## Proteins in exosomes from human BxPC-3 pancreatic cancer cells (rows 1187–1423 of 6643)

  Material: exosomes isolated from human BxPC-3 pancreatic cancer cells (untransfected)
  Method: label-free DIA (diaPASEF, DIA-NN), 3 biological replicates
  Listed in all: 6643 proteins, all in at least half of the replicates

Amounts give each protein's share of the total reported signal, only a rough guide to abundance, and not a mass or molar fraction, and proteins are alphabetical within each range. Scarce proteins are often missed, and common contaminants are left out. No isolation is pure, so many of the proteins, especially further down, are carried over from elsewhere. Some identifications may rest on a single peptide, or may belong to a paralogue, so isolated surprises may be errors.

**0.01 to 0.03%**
ACADM: annotated in: mitochondrion; ACAT2: annotated in: cytoplasm and cytosol; ACBD3: annotated in: Golgi and mitochondrion; ACO2: annotated in: mitochondrion; ACOT8: annotated in: peroxisome; ADSL; AK1: annotated in: cytoplasm; ALDH2: annotated in: mitochondrion; ANKRD36B; ANXA3; AP1M1: annotated in: Golgi and cytoplasmic vesicle; AP2A2: annotated in: cell membrane and membrane.
APBB1IP: annotated in: cell membrane and cell projection; APMAP: annotated in: membrane; ARCN1: annotated in: cytoplasm and Golgi; ARF4: annotated in: Golgi and membrane; ARHGAP1: annotated in: cytoplasm; ARHGAP45: annotated in: cytoplasm and cell projection; ARL2: annotated in: mitochondrion and cytoplasm; ARL3: annotated in: Golgi and cytoplasm; ARL6IP1: annotated in: endomembrane system and endoplasmic reticulum; ARR3: annotated in: photoreceptor inner segment and cell projection; ARRDC1: annotated in: cell membrane; ATG7: annotated in: cytoplasm and preautophagosomal structure.
ATP1B1: annotated in: cell membrane and apical cell membrane; ATP2A2: annotated in: endoplasmic reticulum and sarcoplasmic reticulum membrane; ATP5ME: annotated in: mitochondrion; ATP6V0A1: annotated in: cytoplasmic vesicle and clathrin-coated vesicle membrane; ATP6V1B2: annotated in: apical cell membrane and melanosome; ATP6V1C1: annotated in: cytoplasmic vesicle and secretory vesicle; BAG2; BAG6: annotated in: cytoplasm and cytosol; BEND4; C3P1; CAB39: annotated in: cytoplasm; CAPZA2.
CARD9: annotated in: cytoplasm; CCL20: annotated in: secreted; CD58: annotated in: cell membrane; CDC5L: annotated in: nucleus and cytoplasm; CFI: annotated in: secreted and extracellular space; CHERP: annotated in: cytoplasm and perinuclear region; CIAO1: annotated in: cytoplasm; CLDN7: annotated in: cell membrane and basolateral cell membrane; CNDP2: annotated in: cytoplasm; CNPY3: annotated in: endoplasmic reticulum; CORO1B: annotated in: cytoplasm and cytoskeleton; COX5B: annotated in: mitochondrion.
CPSF7: annotated in: nucleus and cytoplasm; CSDE1: annotated in: cytoplasm and stress granule; CSNK2A1: annotated in: nucleus; CTPS2; DAZAP1: annotated in: cytoplasm and nucleus; DBNL: annotated in: cytoplasm and cytoskeleton; DCPS: annotated in: cytoplasm and nucleus; DDX39B: annotated in: nucleus and cytoplasm; DDX50: annotated in: nucleus and nucleolus; DEF6: annotated in: cytoplasm and cell membrane; DMBT1: annotated in: secreted; DNAJC3: annotated in: endoplasmic reticulum.
DOCK2: annotated in: endomembrane system and cytoplasm; ECH1: annotated in: mitochondrion and peroxisome; ECM1: annotated in: secreted and extracellular space; EIF3J: annotated in: cytoplasm; EIF4G1: annotated in: cytoplasm and nucleus; ELMO2: annotated in: cytoplasm and cytosol; ELP3: annotated in: cytoplasm and nucleus; EMILIN2: annotated in: secreted and extracellular space; ERH: annotated in: nucleus; ERLIN1: annotated in: endoplasmic reticulum; EWSR1: annotated in: nucleus and cytoplasm; FDFT1: annotated in: endoplasmic reticulum.
FLII: annotated in: nucleus and cytoplasm; FLOT2: annotated in: cell membrane and membrane; FRG1: annotated in: nucleus and cajal body; FRYL; FUNDC2: annotated in: mitochondrion and nucleus; FXR1: annotated in: cytoplasm and cytoplasmic ribonucleoprotein granule; GAR1: annotated in: nucleus and nucleolus; GBA1: annotated in: lysosome; GCC2: annotated in: cytoplasm and Golgi; GIT1: annotated in: cytoplasm and synapse; GLG1: annotated in: Golgi and cytoplasm; GNG5: annotated in: cell membrane.
GPNMB: annotated in: cell membrane and melanosome membrane; GSDMD: annotated in: cytoplasm and cytosol; GSPT1; GSTK1: annotated in: peroxisome; GTF2I: annotated in: cytoplasm and nucleus; HDGF: annotated in: nucleus and cytoplasm; HLA-C: annotated in: cell membrane and endoplasmic reticulum; HM13: annotated in: endoplasmic reticulum and membrane; HNRNPH3: annotated in: nucleus; ICAM3: annotated in: membrane; IDI1: annotated in: peroxisome; IFRD1.
IL1RAP: annotated in: cell membrane and secreted; IMMT: annotated in: mitochondrion; IPO7: annotated in: cytoplasm and nucleus; ITGAV: annotated in: cell membrane and cell junction; KATNAL2: annotated in: cytoplasm and cytoskeleton; KIF15: annotated in: cytoplasm and cytoskeleton; LAIR1: annotated in: cell membrane; LAMTOR2: annotated in: late endosome membrane and lysosome; LAT2: annotated in: cell membrane; LGALS3BP: annotated in: secreted and extracellular space; LGALSL; LNPEP: annotated in: cell membrane and secreted.
LSM12: annotated in: cytoplasm; LUC7L; MACROH2A2; MAGED2; MAGOH: annotated in: nucleus and cytoplasm; MAK16: annotated in: nucleus and nucleolus; MAN2B1: annotated in: lysosome; MAP2K1: annotated in: cytoplasm and cytoskeleton; MAP2K2: annotated in: cytoplasm and membrane; MAPRE1: annotated in: cytoplasm and cytoskeleton; MAPRE2: annotated in: cytoplasm and cytoskeleton; MED22: annotated in: nucleus.
MEMO1; MEP1A: annotated in: membrane; METAP1: annotated in: cytoplasm; MKRN1; MUC1: annotated in: apical cell membrane and secreted; NAA50: annotated in: cytoplasm and nucleus; NASP: annotated in: cytoplasm and nucleus; NDUFA13: annotated in: mitochondrion and nucleus; NIBAN1: annotated in: cytoplasm and membrane; NOLC1: annotated in: nucleus and nucleolus; NPC1: annotated in: late endosome membrane and lysosome; NPEPPS: annotated in: cytoplasm and cytosol.
NPLOC4: annotated in: cytoplasm and cytosol; NSUN2: annotated in: nucleus and nucleolus; NT5E: annotated in: cell membrane; NUCB1: annotated in: Golgi and cytoplasm; PABPN1: annotated in: nucleus and cytoplasm; PAFAH1B3: annotated in: cytoplasm; PARK7: annotated in: cell membrane and cytoplasm; PCBP3: annotated in: cytoplasm; PCID2: annotated in: cytoplasm and nucleus; PCM1; PDLIM7: annotated in: cytoplasm and cytoskeleton; PEBP1: annotated in: cytoplasm.
PEPD; PFAS: annotated in: cytoplasm; PFDN2: annotated in: nucleus and cytoplasm; PGP; PHB1: annotated in: mitochondrion and nucleus; PITPNM3: annotated in: endomembrane system; PLEKHB2: annotated in: recycling endosome membrane; PLSCR1: annotated in: cell membrane and nucleus; POLR2C: annotated in: nucleus; PPIL1: annotated in: nucleus; PPP3CA: annotated in: cytoplasm and cell membrane; PPP4R2: annotated in: cytoplasm and cytoskeleton.
PRKAA1: annotated in: cytoplasm and nucleus; PRKACB: annotated in: cytoplasm and cell membrane; PRMT5: annotated in: cytoplasm and nucleus; PRPF31: annotated in: nucleus and cajal body; PRPF4: annotated in: nucleus; PSMB1: annotated in: cytoplasm and nucleus; PSMB7: annotated in: cytoplasm and nucleus; PSMB8: annotated in: cytoplasm and nucleus; PSMD8; PSME2; PSMG1: annotated in: cytoplasm and endoplasmic reticulum; PTPN23: annotated in: nucleus and cytoplasm.
PTPRE: annotated in: cell membrane and cytoplasm; PUF60: annotated in: nucleus; PUM3: annotated in: nucleus and nucleolus; PWP1: annotated in: nucleus and nucleolus; RAB1A: annotated in: Golgi and endoplasmic reticulum; RAB4A: annotated in: membrane and cytoplasm; RAB8B: annotated in: cell membrane and cytoplasmic vesicle; RANGAP1: annotated in: cytoplasm and nucleus; RBM8A: annotated in: nucleus and cytoplasm; RBMX: annotated in: nucleus; RBPJ: annotated in: nucleus and cytoplasm; RCN1: annotated in: endoplasmic reticulum.
RGN: annotated in: cytoplasm; RPA1: annotated in: nucleus and pml body; RPF2: annotated in: nucleus and nucleolus; RRM1: annotated in: cytoplasm; RSL1D1: annotated in: nucleus and nucleolus; RUFY1: annotated in: early endosome membrane; SBDS: annotated in: cytoplasm and nucleus; SDHA: annotated in: mitochondrion; SELENBP1: annotated in: nucleus and cytoplasm; SEMA4B: annotated in: membrane; SFXN3: annotated in: mitochondrion; SHMT1: annotated in: cytoplasm.
SLC29A1: annotated in: basolateral cell membrane and apical cell membrane; SLC6A6: annotated in: cell membrane; SMC3: annotated in: nucleus and chromosome; SMPDL3B: annotated in: secreted and cell membrane; SMS; SNX18: annotated in: endomembrane system and endosome membrane; SNX27: annotated in: early endosome membrane and cytoplasm; SON: annotated in: nucleus; SSBP1: annotated in: mitochondrion; ST14: annotated in: membrane; STAT1: annotated in: cytoplasm and nucleus; STEAP3: annotated in: endosome membrane.
STUB1: annotated in: cytoplasm and nucleus; SULF2: annotated in: endoplasmic reticulum and Golgi; SUPT5H: annotated in: nucleus; SYPL1: annotated in: cytoplasmic vesicle membrane and melanosome; TCERG1: annotated in: nucleus; TCOF1: annotated in: nucleus and nucleolus; THOC7: annotated in: cytoplasm and nucleus; TM9SF2: annotated in: endosome membrane and Golgi; TMEM30A: annotated in: membrane and cell membrane; TUBB4A: annotated in: cytoplasm and cytoskeleton; TWF2: annotated in: cytoplasm and cytoskeleton; TXNDC12: annotated in: endoplasmic reticulum.
UBE2I: annotated in: nucleus and cytoplasm; UBE2N: annotated in: nucleus and cytoplasm; UBE2V2; UBTF: annotated in: nucleus and nucleolus; UFC1; UQCRFS1: annotated in: mitochondrion; USO1: annotated in: cytoplasm and cytosol; USP15: annotated in: cytoplasm and nucleus; USP5: annotated in: cytoplasm and stress granule; UXS1: annotated in: Golgi; VBP1: annotated in: cytoplasm and nucleus; VPS28: annotated in: cell membrane and late endosome membrane.
VPS36: annotated in: cytoplasm and endosome; WDFY1: annotated in: early endosome; WDR26: annotated in: cytoplasm and nucleus; WDR77: annotated in: nucleus and cytoplasm; WWP2: annotated in: nucleus; XPO7: annotated in: cytoplasm and nucleus; XRN1: annotated in: cytoplasm; YIPF5: annotated in: endoplasmic reticulum and Golgi; ZRANB2: annotated in: nucleus.